MBF1A (Multiprotein-bridging factor 1a) in Arabidopsis thaliana

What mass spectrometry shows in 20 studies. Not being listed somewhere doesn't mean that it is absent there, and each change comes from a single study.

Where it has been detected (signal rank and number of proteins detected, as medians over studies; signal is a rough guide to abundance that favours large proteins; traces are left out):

* cultured cells | no. 200 of 4700 (2 studies, 180 to 210)
* cell suspension culture | no. 970 of 4800 (1 study)
* whole plant | no. 1300 of 4600 (4 studies, 700 to 2800)
* rosette | no. 1000 of 2500 (1 study)
* shoot | no. 2000 of 5300 (2 studies, 960 to 3100)
* mature pollen | no. 1900 of 3700 (1 study)
* seedling | no. 2000 of 4000 (6 studies, 1100 to 3200)
* root | no. 4100 of 7100 (4 studies, 780 to 4400)

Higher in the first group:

* 150 mM NaCl for 2 days vs untreated, in Col-0, in seedlings of Arabidopsis thaliana Col-0: quantified only in Col-0 salt (n=3)
* 48 h phosphate resupply vs continued phosphate starvation, in shoots of Arabidopsis thaliana seedlings: 3x (n=4)

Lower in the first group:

* 24 h white light vs 0 h (etiolated), in whole seedlings of Arabidopsis thaliana Col-0 grown 3 days in the dark: 1.5x (n=3)
* 48 h white light vs 0 h (etiolated), in whole seedlings of Arabidopsis thaliana Col-0 grown 3 days in the dark: 2.4x (n=3)
* carbon starvation vs control with carbon, in atg8 nine-gene mutant, in Arabidopsis thaliana plants: 5x (n=4)